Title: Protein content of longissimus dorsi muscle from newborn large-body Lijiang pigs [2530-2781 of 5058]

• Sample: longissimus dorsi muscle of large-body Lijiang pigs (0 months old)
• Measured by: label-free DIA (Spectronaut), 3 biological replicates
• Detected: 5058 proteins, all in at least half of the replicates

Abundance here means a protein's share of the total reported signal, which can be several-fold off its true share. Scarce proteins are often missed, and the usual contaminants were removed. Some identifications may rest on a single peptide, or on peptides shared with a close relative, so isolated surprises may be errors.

rank	gene name	description	abundance (ppm)	found in
2530	TRAPPC6B	trafficking protein particle complex subunit 6B	30	3/3
2531	SNTB2	syntrophin beta 2	30	3/3
2532	IGF2BP2	insulin like growth factor 2 mRNA binding protein 2	30	3/3
2533	THTPA	thiamine triphosphatase	30	3/3
2534	C19orf25	chromosome 2 C19orf25 homolog	29	3/3
2535	DAB2	DAB adaptor protein 2	29	3/3
2536	TMEM70	transmembrane protein 70	29	3/3
2537	SQSTM1	sequestosome 1	29	3/3
2538	CDC42EP1	CDC42 effector protein 1	29	3/3
2539	PPP2R5E	protein phosphatase 2 regulatory subunit B'epsilon	29	3/3
2540	MRPS22	mitochondrial ribosomal protein S22	29	3/3
2541	MRPS28	mitochondrial ribosomal protein S28	29	3/3
2542	IDI1	isopentenyl-diphosphate delta isomerase 1	29	3/3
2543	PRRC2C	proline rich coiled-coil 2C	29	3/3
2544	SH3GLB2	SH3 domain containing GRB2 like, endophilin B2	29	3/3
2545	PHF5A	PHD finger protein 5A	29	3/3
2546	SLTM	SAFB like transcription modulator	29	3/3
2547	RANBP3	RAN binding protein 3	29	3/3
2548	HIKESHI	heat shock protein nuclear import factor hikeshi	29	3/3
2549	CYP20A1	cytochrome P450 family 20 subfamily A member 1	29	3/3
2550	GNPDA2	glucosamine-6-phosphate deaminase 2	29	3/3
2551	GNG11	G protein subunit gamma 11	29	3/3
2552	MEOX2	mesenchyme homeobox 2	29	3/3
2553	BCLAF1	BCL2 associated transcription factor 1	29	3/3
2554	MCEE	methylmalonyl-CoA epimerase	29	3/3
2555	LACTB2	lactamase beta 2	29	3/3
2556	KPNA1	karyopherin subunit alpha 1	29	3/3
2557	RPA3	replication protein A3	29	3/3
2558	PROCR	protein C receptor	29	3/3
2559	HYPK	huntingtin interacting protein K	29	3/3
2560	CDK5RAP3	CDK5 regulatory subunit associated protein 3	29	3/3
2561	NCALD	neurocalcin delta	29	3/3
2562	ENSSSCP00000045176.1	ribosomal protein L37a	29	3/3
2563	TBCD	tubulin folding cofactor D	29	3/3
2564	SREK1	splicing regulatory glutamic acid and lysine rich protein 1	29	3/3
2565	YIPF5	Yip1 domain family member 5	29	3/3
2566	ARVCF	ARVCF delta catenin family member	29	3/3
2567	SMARCA5	SWI/SNF related, matrix associated, actin dependent regulator of chromatin, subfamily a, member 5	29	3/3
2568	COMMD7	COMM domain containing 7	29	3/3
2569	AP2A2	adaptor related protein complex 2 subunit alpha 2	29	3/3
2570	ENOPH1	enolase-phosphatase 1	29	3/3
2571	SGPL1	sphingosine-1-phosphate lyase 1	29	3/3
2572	CCDC124	coiled-coil domain containing 124	29	3/3
2573	LAMTOR2	late endosomal/lysosomal adaptor, MAPK and MTOR activator 2	29	3/3
2574	EEF1E1	eukaryotic translation elongation factor 1 epsilon 1	28	3/3
2575	CBX1	chromobox 1	28	3/3
2576	CTHRC1	collagen triple helix repeat containing 1	28	3/3
2577	DNASE1L1	deoxyribonuclease 1 like 1	28	3/3
2578	CIAPIN1	cytokine induced apoptosis inhibitor 1	28	3/3
2579	RAD50	RAD50 double strand break repair protein	28	3/3
2580	UBFD1	ubiquitin family domain containing 1	28	3/3
2581	ENSSSCP00000049902.2	transmembrane protein 230	28	3/3
2582	NUP210	nucleoporin 210	28	3/3
2583	NFKBIA	NF-kappa-B inhibitor alpha	28	3/3
2584	HSPBP1	HSPA (Hsp70) binding protein 1	28	3/3
2585	DDX23	DEAD-box helicase 23	28	3/3
2586	CRYM	crystallin mu	28	3/3
2587	TIMMDC1	translocase of inner mitochondrial membrane domain containing 1	28	3/3
2588	PRPSAP2	phosphoribosyl pyrophosphate synthetase associated protein 2	28	3/3
2589	FAM120B	family with sequence similarity 120B	28	3/3
2590	PTCD3	pentatricopeptide repeat domain 3	28	3/3
2591	SART3	spliceosome associated factor 3, U4/U6 recycling protein	28	3/3
2592	DLGAP4	DLG associated protein 4	28	3/3
2593	AKT1	AKT serine/threonine kinase 1	28	3/3
2594	MFF	mitochondrial fission factor	28	3/3
2595	VPS36	vacuolar protein sorting 36 homolog	28	3/3
2596	PDK2	pyruvate dehydrogenase kinase 2	28	3/3
2597	BCL7C	BAF chromatin remodeling complex subunit BCL7C	28	3/3
2598	SEC62	SEC62 homolog, preprotein translocation factor	28	3/3
2599	MTHFR	methylenetetrahydrofolate reductase	28	3/3
2600	UBAP2L	ubiquitin associated protein 2 like	28	3/3
2601	DMAC1	distal membrane arm assembly component 1	28	3/3
2602	NUDT5	nudix hydrolase 5	28	3/3
2603	ENSSSCP00000058606.1	mitochondrial ribosomal protein L42	28	3/3
2604	ASPSCR1	ASPSCR1 tether for SLC2A4, UBX domain containing	28	3/3
2605	ENSSSCP00000035155.2		28	3/3
2606	POLDIP2	DNA polymerase delta interacting protein 2	28	3/3
2607	ECM1	extracellular matrix protein 1	28	3/3
2608	ENSSSCP00000021611.3	SRSF protein kinase 3	28	3/3
2609	DNAJB2	DnaJ heat shock protein family (Hsp40) member B2	28	3/3
2610	MRC1	mannose receptor C-type 1	28	3/3
2611	OBSL1	obscurin like cytoskeletal adaptor 1	28	3/3
2612	SQOR	sulfide quinone oxidoreductase	28	3/3
2613	SEC63	SEC63 homolog, protein translocation regulator	28	3/3
2614	ENSSSCP00000069143.2	CD276 molecule	28	3/3
2615	HOMER1	homer scaffold protein 1	28	3/3
2616	VPS28	VPS28 subunit of ESCRT-I	28	3/3
2617	PTPMT1	protein tyrosine phosphatase mitochondrial 1	27	3/3
2618	ARFIP1	ADP ribosylation factor interacting protein 1	27	3/3
2619	DNAJC19	DnaJ heat shock protein family (Hsp40) member C19	27	3/3
2620	ENSSSCP00000077636.1	eukaryotic translation initiation factor 3 subunit I	27	3/3
2621	STAT5B	signal transducer and activator of transcription 5B	27	3/3
2622	SLC12A2	solute carrier family 12 member 2	27	3/3
2623	SEC24D	SEC24 homolog D, COPII coat complex component	27	3/3
2624	UBXN4	UBX domain protein 4	27	3/3
2625	ENSSSCP00000063844.1	regulator of solute carriers 1	27	3/3
2626	UBTD1	ubiquitin domain containing 1	27	3/3
2627	PTGR3	prostaglandin reductase 3	27	3/3
2628	ARPIN	actin related protein 2/3 complex inhibitor	27	3/3
2629	AGPAT1	1-acylglycerol-3-phosphate O-acyltransferase 1	27	3/3
2630	CASTOR2	cytosolic arginine sensor for mTORC1 subunit 2	27	3/3
2631	BTF3L4	basic transcription factor 3 like 4	27	3/3
2632	POLR2H	RNA polymerase II, I and III subunit H	27	3/3
2633	MYLK	myosin light chain kinase	27	3/3
2634	SLC41A3	solute carrier family 41 member 3	27	3/3
2635	LAMA5	laminin subunit alpha 5	27	3/3
2636	HSPA12A	heat shock protein family A (Hsp70) member 12A	27	3/3
2637	EMC2	ER membrane protein complex subunit 2	27	3/3
2638	IK	IK cytokine	27	3/3
2639	MRPS6	mitochondrial ribosomal protein S6	27	3/3
2640	NSDHL	NAD(P) dependent steroid dehydrogenase-like	27	3/3
2641	SCN4A	sodium voltage-gated channel alpha subunit 4	27	3/3
2642	NUP214	nucleoporin 214	27	3/3
2643	NECAP1	NECAP endocytosis associated 1	27	3/3
2644	PPP1R3G	protein phosphatase 1 regulatory subunit 3G	27	3/3
2645	ITGA6	integrin subunit alpha 6	27	3/3
2646	PYCR3	pyrroline-5-carboxylate reductase 3	27	3/3
2647	CRABP1	cellular retinoic acid binding protein 1	27	3/3
2648	ATP13A1		27	3/3
2649	COMMD9	COMM domain containing 9	27	3/3
2650	EXOC2	exocyst complex component 2	27	3/3
2651	CSNK1A1	casein kinase 1 alpha 1	27	3/3
2652	VWA8	von Willebrand factor A domain containing 8	27	3/3
2653	CA4	carbonic anhydrase 4	27	3/3
2654	ACP1	Low molecular weight phosphotyrosine protein phosphatase	27	3/3
2655	MRPS14	mitochondrial ribosomal protein S14	27	3/3
2656	ATP6V1H	ATPase H+ transporting V1 subunit H	27	3/3
2657	LIMA1	LIM domain and actin binding 1	27	3/3
2658	CPPED1	calcineurin like phosphoesterase domain containing 1	27	3/3
2659	CHKB	choline kinase beta	27	3/3
2660	TXNL4A	thioredoxin like 4A	27	3/3
2661	SCRN2	secernin 2	27	3/3
2662	AEBP1	AE binding protein 1	27	3/3
2663	ENSSSCP00000077678.1		27	3/3
2664	ATXN2L	ataxin 2 like	27	3/3
2665	SDCBP	syndecan binding protein	27	3/3
2666	MRPL18	mitochondrial ribosomal protein L18	27	3/3
2667	MRPS26	mitochondrial ribosomal protein S26	27	3/3
2668	GOSR2	golgi SNAP receptor complex member 2	27	3/3
2669	MCCC2	methylcrotonyl-CoA carboxylase subunit 2	27	3/3
2670	COX19	cytochrome c oxidase assembly factor COX19	27	3/3
2671	EIF3M	eukaryotic translation initiation factor 3 subunit M	27	3/3
2672	CSTF3	cleavage stimulation factor subunit 3	27	3/3
2673	MGLL	monoglyceride lipase	26	3/3
2674	SNX18	sorting nexin 18	26	3/3
2675	PYM1	PYM homolog 1, exon junction complex associated factor	26	3/3
2676	ATP6V1C1	ATPase H+ transporting V1 subunit C1	26	3/3
2677	HMGN1	high mobility group nucleosome binding domain 1	26	3/3
2678	MBLAC1	metallo-beta-lactamase domain containing 1	26	3/3
2679	PEX11B	peroxisomal biogenesis factor 11 beta	26	2/3
2680	CTDNEP1	CTD nuclear envelope phosphatase 1	26	3/3
2681	NAA50	N-alpha-acetyltransferase 50, NatE catalytic subunit	26	3/3
2682	HSPB11	heat shock protein family B (small) member 11	26	3/3
2683	SNW1	SNW domain containing 1	26	3/3
2684	TMEM97	transmembrane protein 97	26	3/3
2685	PPME1	protein phosphatase methylesterase 1	26	3/3
2686	CAPN5	calpain 5	26	3/3
2687	ARMT1	acidic residue methyltransferase 1	26	3/3
2688	NDUFAF3	NADH:ubiquinone oxidoreductase complex assembly factor 3	26	3/3
2689	FAHD1	fumarylacetoacetate hydrolase domain containing 1	26	3/3
2690	ANKRD17	ankyrin repeat domain 17	26	3/3
2691	DLG1	discs large MAGUK scaffold protein 1	26	3/3
2692	TTC9	tetratricopeptide repeat domain 9	26	3/3
2693	LALBA	Alpha-lactalbumin	26	3/3
2694	GORASP2	golgi reassembly stacking protein 2	26	3/3
2695	POLR1C	RNA polymerase I and III subunit C	26	3/3
2696	EIF5B	eukaryotic translation initiation factor 5B	26	3/3
2697	HDGFL3	HDGF like 3	26	3/3
2698	GAR1	GAR1 ribonucleoprotein	26	3/3
2699	ENSSSCP00000075116.1		26	3/3
2700	CBX5	chromobox 5	26	3/3
2701	ENSSSCP00000048712.1		26	3/3
2702	KCNJ11	potassium inwardly rectifying channel subfamily J member 11	26	3/3
2703	DCTN4	Dynactin subunit 4	26	3/3
2704	WASHC4	WASH complex subunit 4	26	3/3
2705	RAP2A	Ras-related protein Rap-2a	26	3/3
2706	PARS2	prolyl-tRNA synthetase 2, mitochondrial	26	3/3
2707	PAAF1	proteasomal ATPase associated factor 1	26	3/3
2708	WAP	Whey acidic protein	26	3/3
2709	AQP1	aquaporin 1 (Colton blood group)	26	3/3
2710	NT5DC1	5'-nucleotidase domain containing 1	26	3/3
2711	TOM1L2	target of myb1 like 2 membrane trafficking protein	26	3/3
2712	PSPH	phosphoserine phosphatase	26	3/3
2713	GBA1	glucosylceramidase beta	26	3/3
2714	PWWP3B	PWWP domain containing 3B	26	3/3
2715	PRPF6	pre-mRNA processing factor 6	26	3/3
2716	ZMPSTE24	zinc metallopeptidase STE24	26	3/3
2717	BSDC1	BSD domain containing 1	26	3/3
2718	SLC25A1	solute carrier family 25 member 1	26	3/3
2719	RELA	RELA proto-onco, NF-kB subunit	26	3/3
2720	RBM17	RNA binding motif protein 17	26	3/3
2721	GFPT1	glutamine--fructose-6-phosphate transaminase 1	26	3/3
2722	ENSSSCP00000075190.1		26	3/3
2723	SEL1L	SEL1L adaptor subunit of ERAD E3 ubiquitin ligase	26	3/3
2724	ENSSSCP00000031657.2		26	3/3
2725	RBP4	retinol binding protein 4	26	3/3
2726	ADPGK	ADP dependent glucokinase	25	3/3
2727	ENSSSCP00000033357.1		25	3/3
2728	NCOA5	nuclear receptor coactivator 5	25	3/3
2729	PDXP	pyridoxal phosphatase	25	3/3
2730	MT-ND4	NADH-ubiquinone oxidoreductase chain 4	25	3/3
2731	UBQLN4	ubiquilin 4	25	3/3
2732	RPS29	ribosomal protein S29	25	3/3
2733	ENSSSCP00000039420.2	methyltransferase like 7A	25	3/3
2734	ENSSSCP00000004484.3	heme binding protein 2	25	3/3
2735	COQ4	coenzyme Q4	25	3/3
2736	TCEA3	transcription elongation factor A3	25	3/3
2737	AGFG1	ArfGAP with FG repeats 1	25	3/3
2738	WDFY1	WD repeat and FYVE domain containing 1	25	3/3
2739	TBRG4	transforming growth factor beta regulator 4	25	3/3
2740	BCKDHA	branched chain keto acid dehydrogenase E1 subunit alpha	25	3/3
2741	CHP1	calcineurin like EF-hand protein 1	25	3/3
2742	NIT1	nitrilase 1	25	3/3
2743	DRAP1	DR1 associated protein 1	25	3/3
2744	WASF2	WASP family member 2	25	3/3
2745	JCHAIN	joining chain of multimeric IgA and IgM	25	3/3
2746	MVD	mevalonate diphosphate decarboxylase	25	3/3
2747	STAT3	signal transducer and activator of transcription 3	25	3/3
2748	MME	membrane metalloendopeptidase	25	3/3
2749	KBTBD11	kelch repeat and BTB domain containing 11	25	3/3
2750	KRT18	keratin 18	25	3/3
2751	DCTN6	Dynactin subunit 6	25	3/3
2752	EI24	EI24 autophagy associated transmembrane protein	25	3/3
2753	PPIC	peptidylprolyl isomerase C	25	3/3
2754	ENSSSCP00000017302.4		25	3/3
2755	TXNRD1	thioredoxin reductase 1	25	3/3
2756	PSAT1	phosphoserine aminotransferase 1	25	3/3
2757	RNF114	E3 ubiquitin-protein ligase RNF114	25	3/3
2758	POGLUT1	protein O-glucosyltransferase 1	25	3/3
2759	C17orf49	chromosome 12 C17orf49 homolog	25	3/3
2760	CHCHD6	coiled-coil-helix-coiled-coil-helix domain containing 6	25	3/3
2761	HTRA2	HtrA serine peptidase 2	25	3/3
2762	SNF8	SNF8 subunit of ESCRT-II	25	3/3
2763	DUSP28	dual specificity phosphatase 28	25	3/3
2764	NDUFAF7	NADH:ubiquinone oxidoreductase complex assembly factor 7	25	3/3
2765	HSPA14	heat shock protein family A (Hsp70) member 14	25	3/3
2766	MGP	Matrix Gla protein	25	3/3
2767	MTX1	metaxin 1	25	3/3
2768	PPP6C	protein phosphatase 6 catalytic subunit	25	3/3
2769	FUNDC1	FUN14 domain containing 1	25	3/3
2770	FAAH	fatty acid amide hydrolase	25	3/3
2771	TP53RK	TP53 regulating kinase	25	3/3
2772	EPHX2	epoxide hydrolase 2	25	3/3
2773	ENSSSCP00000080070.1		25	3/3
2774	KLC4	kinesin light chain 4	25	3/3
2775	LARP7	La ribonucleoprotein 7, transcriptional regulator	25	3/3
2776	WDR45	WD repeat domain 45	25	3/3
2777	MRPL50	mitochondrial ribosomal protein L50	25	3/3
2778	ARIH2	ariadne RBR E3 ubiquitin protein ligase 2	25	3/3
2779	DPP9	dipeptidyl peptidase 9	25	3/3
2780	BCAP29	B cell receptor associated protein 29	24	3/3
2781	ITGA2	integrin subunit alpha 2	24	3/3